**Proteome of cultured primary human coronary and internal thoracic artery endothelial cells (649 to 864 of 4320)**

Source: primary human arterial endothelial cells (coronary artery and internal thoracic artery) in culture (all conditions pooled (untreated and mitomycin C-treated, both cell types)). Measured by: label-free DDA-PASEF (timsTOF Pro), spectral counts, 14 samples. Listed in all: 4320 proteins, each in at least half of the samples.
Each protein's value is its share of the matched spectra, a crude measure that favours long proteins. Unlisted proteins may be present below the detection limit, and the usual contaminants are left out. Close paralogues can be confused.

| Rank | Gene | Protein name | Share (ppm) | Seen in |
| --- | --- | --- | --- | --- |
| 649 | STOM | Stomatin | 410 | 14/14 |
| 650 | EIF3H | Eukaryotic translation initiation factor 3 subunit H | 410 | 14/14 |
| 651 | HSD17B10 | 3-hydroxyacyl-CoA dehydrogenase type-2 | 410 | 14/14 |
| 652 | ARF1 | ADP-ribosylation factor 1 | 410 | 14/14 |
| 653 | ECHS1 | Enoyl-CoA hydratase, mitochondrial | 410 | 14/14 |
| 654 | AKR1C3 | Aldo-keto reductase family 1 member C3 | 410 | 14/14 |
| 655 | BMX | Cytoplasmic tyrosine-protein kinase BMX | 410 | 14/14 |
| 656 | P3H1 | Prolyl 3-hydroxylase 1 | 410 | 14/14 |
| 657 | SFXN1 | Sideroflexin-1 | 400 | 14/14 |
| 658 | GNAS | Guanine nucleotide-binding protein G(s) subunit alpha isoforms short | 400 | 14/14 |
| 659 | ADAR | Double-stranded RNA-specific adenosine deaminase | 400 | 14/14 |
| 660 | UQCRC1 | Cytochrome b-c1 complex subunit 1, mitochondrial | 400 | 14/14 |
| 661 | DDOST | Dolichyl-diphosphooligosaccharide--protein glycosyltransferase 48 kDa subunit | 400 | 14/14 |
| 662 | PRKACA | cAMP-dependent protein kinase catalytic subunit alpha | 400 | 14/14 |
| 663 | PPP2R2A | Serine/threonine-protein phosphatase 2A 55 kDa regulatory subunit B alpha isoform | 400 | 14/14 |
| 664 | NUP205 | Nuclear pore complex protein Nup205 | 400 | 14/14 |
| 665 | POLR2B | DNA-directed RNA polymerase II subunit RPB2 | 400 | 14/14 |
| 666 | EIF3M | Eukaryotic translation initiation factor 3 subunit M | 400 | 14/14 |
| 667 | CORO1B | Coronin-1B | 400 | 14/14 |
| 668 | NNT | NAD(P) transhydrogenase, mitochondrial | 400 | 14/14 |
| 669 | UQCRC2 | Cytochrome b-c1 complex subunit 2, mitochondrial | 400 | 14/14 |
| 670 | GSR | Glutathione reductase, mitochondrial | 400 | 14/14 |
| 671 | CALU | Calumenin | 400 | 14/14 |
| 672 | HIP1R | Huntingtin-interacting protein 1-related protein | 400 | 14/14 |
| 673 | NAT10 | RNA cytidine acetyltransferase | 400 | 14/14 |
| 674 | KLC1 | Kinesin light chain 1 | 400 | 14/14 |
| 675 | OAT | Ornithine aminotransferase, mitochondrial | 400 | 14/14 |
| 676 | SEPTIN11 | Septin-11 | 400 | 14/14 |
| 677 | CAPZA1 | F-actin-capping protein subunit alpha-1 | 400 | 14/14 |
| 678 | ALDH7A1 | Alpha-aminoadipic semialdehyde dehydrogenase | 400 | 14/14 |
| 679 | ETF1 | Eukaryotic peptide chain release factor subunit 1 | 400 | 14/14 |
| 680 | IPO9 | Importin-9 | 400 | 14/14 |
| 681 | PXN | Paxillin | 390 | 14/14 |
| 682 | YWHAG | 14-3-3 protein gamma | 390 | 14/14 |
| 683 | FARSA | Phenylalanine--tRNA ligase alpha subunit | 390 | 14/14 |
| 684 | HSD17B12 | Very-long-chain 3-oxoacyl-CoA reductase | 390 | 14/14 |
| 685 | SRPRA | Signal recognition particle receptor subunit alpha | 390 | 14/14 |
| 686 | PML | Protein PML | 390 | 14/14 |
| 687 | SCFD1 | Sec1 family domain-containing protein 1 | 390 | 14/14 |
| 688 | SLK | STE20-like serine/threonine-protein kinase | 390 | 14/14 |
| 689 | SEPTIN2 | Septin-2 | 390 | 14/14 |
| 690 | RPS11 | Small ribosomal subunit protein uS17 | 390 | 14/14 |
| 691 | BLVRA | Biliverdin reductase A | 390 | 14/14 |
| 692 | APP | Amyloid-beta precursor protein | 390 | 14/14 |
| 693 | KCTD12 | BTB/POZ domain-containing protein KCTD12 | 390 | 14/14 |
| 694 | EIF4B | Eukaryotic translation initiation factor 4B | 390 | 14/14 |
| 695 | RO60 | RNA-binding protein RO60 | 390 | 14/14 |
| 696 | GLRX3 | Glutaredoxin-3 | 390 | 14/14 |
| 697 | RCC2 | Protein RCC2 | 390 | 14/14 |
| 698 | HCFC1 | Host cell factor 1 | 390 | 14/14 |
| 699 | PREP | Prolyl endopeptidase | 390 | 14/14 |
| 700 | PRDX5 | Peroxiredoxin-5, mitochondrial | 390 | 14/14 |
| 701 | BCLAF1 | Bcl-2-associated transcription factor 1 | 390 | 14/14 |
| 702 | AK1 | Adenylate kinase isoenzyme 1 | 380 | 14/14 |
| 703 | NRP1 | Neuropilin-1 | 380 | 14/14 |
| 704 | PSMA2 | Proteasome subunit alpha type-2 | 380 | 14/14 |
| 705 | ACAT2 | Acetyl-CoA acetyltransferase, cytosolic | 380 | 14/14 |
| 706 | CACYBP | Calcyclin-binding protein | 380 | 14/14 |
| 707 | STMN1 | Stathmin | 380 | 14/14 |
| 708 | CSNK2A1 | Casein kinase II subunit alpha | 380 | 14/14 |
| 709 | FLOT2 | Flotillin-2 | 380 | 14/14 |
| 710 | EIF3G | Eukaryotic translation initiation factor 3 subunit G | 380 | 14/14 |
| 711 | ADSS2 | Adenylosuccinate synthetase isozyme 2 | 380 | 14/14 |
| 712 | CNOT1 | CCR4-NOT transcription complex subunit 1 | 380 | 14/14 |
| 713 | DDX46 | Probable ATP-dependent RNA helicase DDX46 | 380 | 14/14 |
| 714 | PSMB1 | Proteasome subunit beta type-1 | 380 | 14/14 |
| 715 | ARRB1 | Beta-arrestin-1 | 380 | 14/14 |
| 716 | ARHGAP17 | Rho GTPase-activating protein 17 | 380 | 14/14 |
| 717 | RPS19 | Small ribosomal subunit protein eS19 | 380 | 14/14 |
| 718 | SNRNP70 | U1 small nuclear ribonucleoprotein 70 kDa | 380 | 14/14 |
| 719 | DYNC1LI1 | Cytoplasmic dynein 1 light intermediate chain 1 | 380 | 14/14 |
| 720 | RAP1GDS1 | Rap1 GTPase-GDP dissociation stimulator 1 | 380 | 14/14 |
| 721 | PSAT1 | Phosphoserine aminotransferase | 380 | 14/14 |
| 722 | AP1G1 | AP-1 complex subunit gamma-1 | 380 | 14/14 |
| 723 | SCP2 | Sterol carrier protein 2 | 380 | 14/14 |
| 724 | TIMM44 | Mitochondrial import inner membrane translocase subunit TIM44 | 380 | 14/14 |
| 725 | ELAVL1 | ELAV-like protein 1 | 380 | 14/14 |
| 726 | HEXB | Beta-hexosaminidase subunit beta | 380 | 14/14 |
| 727 | TMOD3 | Tropomodulin-3 | 380 | 14/14 |
| 728 | FARSB | Phenylalanine--tRNA ligase beta subunit | 380 | 14/14 |
| 729 | VAPA | Vesicle-associated membrane protein-associated protein A | 370 | 14/14 |
| 730 | TOMM70 | Mitochondrial import receptor subunit TOM70 | 370 | 14/14 |
| 731 | CORO7 | Coronin-7 | 370 | 14/14 |
| 732 | DAB2 | Disabled homolog 2 | 370 | 14/14 |
| 733 | MMS19 | MMS19 nucleotide excision repair protein homolog | 370 | 13/14 |
| 734 | SAR1A | Small COPII coat GTPase SAR1A | 370 | 14/14 |
| 735 | UROD | Uroporphyrinogen decarboxylase | 370 | 14/14 |
| 736 | STT3A | Dolichyl-diphosphooligosaccharide--protein glycosyltransferase subunit STT3A | 370 | 14/14 |
| 737 | GPS1 | COP9 signalosome complex subunit 1 | 370 | 14/14 |
| 738 | PGM3 | Phosphoacetylglucosamine mutase | 370 | 14/14 |
| 739 | GMPS | GMP synthase [glutamine-hydrolyzing] | 370 | 14/14 |
| 740 | KPNA4 | Importin subunit alpha-3 | 370 | 14/14 |
| 741 | KRT19 | Keratin, type I cytoskeletal 19 | 370 | 14/14 |
| 742 | SRP54 | Signal recognition particle subunit SRP54 | 370 | 14/14 |
| 743 | LRRC47 | Leucine-rich repeat-containing protein 47 | 370 | 14/14 |
| 744 | NUP98 | Nuclear pore complex protein Nup98-Nup96 | 370 | 14/14 |
| 745 | BLMH | Bleomycin hydrolase | 370 | 14/14 |
| 746 | OPA1 | Dynamin-like GTPase OPA1, mitochondrial | 370 | 14/14 |
| 747 | GNAQ | Guanine nucleotide-binding protein G(q) subunit alpha | 370 | 14/14 |
| 748 | XRN2 | 5'-3' exoribonuclease 2 | 370 | 14/14 |
| 749 | HNRNPF | Heterogeneous nuclear ribonucleoprotein F | 370 | 14/14 |
| 750 | PAPSS1 | Bifunctional 3'-phosphoadenosine 5'-phosphosulfate synthase 1 | 360 | 14/14 |
| 751 | ESD | S-formylglutathione hydrolase | 360 | 14/14 |
| 752 | THRAP3 | Thyroid hormone receptor-associated protein 3 | 360 | 14/14 |
| 753 | CDC5L | Cell division cycle 5-like protein | 360 | 14/14 |
| 754 | PTK2 | Focal adhesion kinase 1 | 360 | 14/14 |
| 755 | XPNPEP1 | Xaa-Pro aminopeptidase 1 | 360 | 14/14 |
| 756 | RTRAF | RNA transcription, translation and transport factor protein | 360 | 14/14 |
| 757 | FAM120A | Constitutive coactivator of PPAR-gamma-like protein 1 | 360 | 14/14 |
| 758 | SSRP1 | FACT complex subunit SSRP1 | 360 | 14/14 |
| 759 | ADAM10 | Disintegrin and metalloproteinase domain-containing protein 10 | 360 | 14/14 |
| 760 | PPA1 | Inorganic pyrophosphatase | 360 | 14/14 |
| 761 | PHB1 | Prohibitin 1 | 360 | 14/14 |
| 762 | YBX3 | Y-box-binding protein 3 | 360 | 14/14 |
| 763 | MYO1B | Unconventional myosin-Ib | 360 | 13/14 |
| 764 | SRSF1 | Serine/arginine-rich splicing factor 1 | 360 | 14/14 |
| 765 | ABCF1 | ATP-binding cassette sub-family F member 1 | 360 | 14/14 |
| 766 | ETFA | Electron transfer flavoprotein subunit alpha, mitochondrial | 360 | 14/14 |
| 767 | EMC1 | ER membrane protein complex subunit 1 | 360 | 14/14 |
| 768 | PRCP | Lysosomal Pro-X carboxypeptidase | 360 | 14/14 |
| 769 | COPE | Coatomer subunit epsilon | 360 | 14/14 |
| 770 | TRIOBP | TRIO and F-actin-binding protein | 360 | 14/14 |
| 771 | VDAC2 | Non-selective voltage-gated ion channel VDAC2 | 360 | 14/14 |
| 772 | RPS16 | Small ribosomal subunit protein uS9 | 360 | 14/14 |
| 773 | RPS5 | Small ribosomal subunit protein uS7 | 360 | 14/14 |
| 774 | FAM114A1 | Protein NOXP20 | 360 | 14/14 |
| 775 | ACAA2 | 3-ketoacyl-CoA thiolase, mitochondrial | 360 | 14/14 |
| 776 | MCM3 | DNA replication licensing factor MCM3 | 360 | 14/14 |
| 777 | H1-5 | Histone H1.5 | 360 | 14/14 |
| 778 | MANF | Mesencephalic astrocyte-derived neurotrophic factor | 360 | 14/14 |
| 779 | CARM1 | Histone-arginine methyltransferase CARM1 | 360 | 14/14 |
| 780 | GDF15 | Growth/differentiation factor 15 | 360 | 14/14 |
| 781 | RPS14 | Small ribosomal subunit protein uS11 | 350 | 14/14 |
| 782 | PTPN1 | Tyrosine-protein phosphatase non-receptor type 1 | 350 | 14/14 |
| 783 | NUP214 | Nuclear pore complex protein Nup214 | 350 | 14/14 |
| 784 | RPS8 | Small ribosomal subunit protein eS8 | 350 | 14/14 |
| 785 | IGF2BP2 | Insulin-like growth factor 2 mRNA-binding protein 2 | 350 | 14/14 |
| 786 | PDLIM4 | PDZ and LIM domain protein 4 | 350 | 14/14 |
| 787 | ERO1A | ERO1-like protein alpha | 350 | 14/14 |
| 788 | CCN2 | CCN family member 2 | 350 | 14/14 |
| 789 | SRM | Spermidine synthase | 350 | 14/14 |
| 790 | SDCBP | Syntenin-1 | 350 | 14/14 |
| 791 | PSMA3 | Proteasome subunit alpha type-3 | 350 | 14/14 |
| 792 | HMOX2 | Heme oxygenase 2 | 350 | 14/14 |
| 793 | CCAR2 | Cell cycle and apoptosis regulator protein 2 | 350 | 14/14 |
| 794 | SF3A3 | Splicing factor 3A subunit 3 | 350 | 14/14 |
| 795 | TMED10 | Transmembrane emp24 domain-containing protein 10 | 350 | 14/14 |
| 796 | ERLIN1 | Erlin-1 | 350 | 14/14 |
| 797 | PSMD14 | 26S proteasome non-ATPase regulatory subunit 14 | 350 | 14/14 |
| 798 | RAB5C | Ras-related protein Rab-5C | 350 | 14/14 |
| 799 | RPL19 | Large ribosomal subunit protein eL19 | 350 | 14/14 |
| 800 | ILK | Scaffold protein ILK | 350 | 14/14 |
| 801 | GNPDA1 | Glucosamine-6-phosphate deaminase 1 | 350 | 14/14 |
| 802 | GPD2 | Glycerol-3-phosphate dehydrogenase, mitochondrial | 350 | 14/14 |
| 803 | RAB2A | Ras-related protein Rab-2A | 350 | 14/14 |
| 804 | LSS | Lanosterol synthase | 350 | 14/14 |
| 805 | RPL13 | Large ribosomal subunit protein eL13 | 350 | 14/14 |
| 806 | SDHA | Succinate dehydrogenase [ubiquinone] flavoprotein subunit, mitochondrial | 350 | 14/14 |
| 807 | SNX2 | Sorting nexin-2 | 350 | 14/14 |
| 808 | CD2AP | CD2-associated protein | 350 | 14/14 |
| 809 | MMP14 | Matrix metalloproteinase-14 | 350 | 14/14 |
| 810 | PCYOX1 | Prenylcysteine oxidase 1 | 350 | 14/14 |
| 811 | THOP1 | Thimet oligopeptidase | 350 | 14/14 |
| 812 | CAT | Catalase | 350 | 14/14 |
| 813 | ADK | Adenosine kinase | 340 | 14/14 |
| 814 | RAB35 | Ras-related protein Rab-35 | 340 | 14/14 |
| 815 | SNX6 | Sorting nexin-6 | 340 | 14/14 |
| 816 | AHSA1 | Activator of 90 kDa heat shock protein ATPase homolog 1 | 340 | 14/14 |
| 817 | TOP2B | DNA topoisomerase 2-beta | 340 | 14/14 |
| 818 | AP1M1 | AP-1 complex subunit mu-1 | 340 | 14/14 |
| 819 | MCM7 | DNA replication licensing factor MCM7 | 340 | 14/14 |
| 820 | TCERG1 | Transcription elongation regulator 1 | 340 | 14/14 |
| 821 | RPL11 | Large ribosomal subunit protein uL5 | 340 | 14/14 |
| 822 | VPS26A | Vacuolar protein sorting-associated protein 26A | 340 | 14/14 |
| 823 | ACAD9 | Complex I assembly factor ACAD9, mitochondrial | 340 | 14/14 |
| 824 | CASP3 | Caspase-3 | 340 | 14/14 |
| 825 | EXOC4 | Exocyst complex component 4 | 340 | 14/14 |
| 826 | PNPT1 | Polyribonucleotide nucleotidyltransferase 1, mitochondrial | 340 | 14/14 |
| 827 | RPL15 | Large ribosomal subunit protein eL15 | 340 | 14/14 |
| 828 | GSTP1 | Glutathione S-transferase P | 340 | 14/14 |
| 829 | NCLN | BOS complex subunit NCLN | 340 | 14/14 |
| 830 | OPTN | Optineurin | 340 | 14/14 |
| 831 | UBA2 | SUMO-activating enzyme subunit 2 | 340 | 14/14 |
| 832 | EIF3D | Eukaryotic translation initiation factor 3 subunit D | 340 | 14/14 |
| 833 | HSPE1 | 10 kDa heat shock protein, mitochondrial | 340 | 14/14 |
| 834 | SRRT | Serrate RNA effector molecule homolog | 340 | 14/14 |
| 835 | ANP32B | Acidic leucine-rich nuclear phosphoprotein 32 family member B | 340 | 14/14 |
| 836 | GLOD4 | Glyoxalase domain-containing protein 4 | 340 | 14/14 |
| 837 | HCLS1 | Hematopoietic lineage cell-specific protein | 340 | 14/14 |
| 838 | ACOT7 | Cytosolic acyl coenzyme A thioester hydrolase | 340 | 14/14 |
| 839 | NASP | Nuclear autoantigenic sperm protein | 340 | 14/14 |
| 840 | EIF3I | Eukaryotic translation initiation factor 3 subunit I | 340 | 14/14 |
| 841 | DDX19A | ATP-dependent RNA helicase DDX19A | 340 | 14/14 |
| 842 | MTDH | Protein LYRIC | 340 | 14/14 |
| 843 | TMPO | Lamina-associated polypeptide 2, isoform alpha | 340 | 14/14 |
| 844 | PEBP1 | Phosphatidylethanolamine-binding protein 1 | 340 | 14/14 |
| 845 | AIFM1 | Apoptosis-inducing factor 1, mitochondrial | 330 | 14/14 |
| 846 | RRM1 | Ribonucleoside-diphosphate reductase large subunit | 330 | 14/14 |
| 847 | DNAJB4 | DnaJ homolog subfamily B member 4 | 330 | 14/14 |
| 848 | GNB2 | Guanine nucleotide-binding protein G(I)/G(S)/G(T) subunit beta-2 | 330 | 14/14 |
| 849 | GIMAP4 | GTPase IMAP family member 4 | 330 | 14/14 |
| 850 | PLCG1 | 1-phosphatidylinositol 4,5-bisphosphate phosphodiesterase gamma-1 | 330 | 14/14 |
| 851 | MCM2 | DNA replication licensing factor MCM2 | 330 | 14/14 |
| 852 | ADSL | Adenylosuccinate lyase | 330 | 14/14 |
| 853 | HTRA1 | Serine protease HTRA1 | 330 | 14/14 |
| 854 | MAP2K2 | Dual specificity mitogen-activated protein kinase kinase 2 | 330 | 14/14 |
| 855 | PTPRF | Receptor-type tyrosine-protein phosphatase F | 330 | 14/14 |
| 856 | RPLP2 | Large ribosomal subunit protein P2 | 330 | 14/14 |
| 857 | RCC1 | Regulator of chromosome condensation | 330 | 14/14 |
| 858 | WASHC4 | WASH complex subunit 4 | 330 | 14/14 |
| 859 | PRPF6 | Pre-mRNA-processing factor 6 | 330 | 14/14 |
| 860 | ROCK2 | Rho-associated protein kinase 2 | 330 | 14/14 |
| 861 | BUB3 | Mitotic checkpoint protein BUB3 | 330 | 14/14 |
| 862 | EIF3F | Eukaryotic translation initiation factor 3 subunit F | 330 | 14/14 |
| 863 | BAG6 | Large proline-rich protein BAG6 | 330 | 14/14 |
| 864 | COL18A1 | Collagen alpha-1(XVIII) chain | 330 | 14/14 |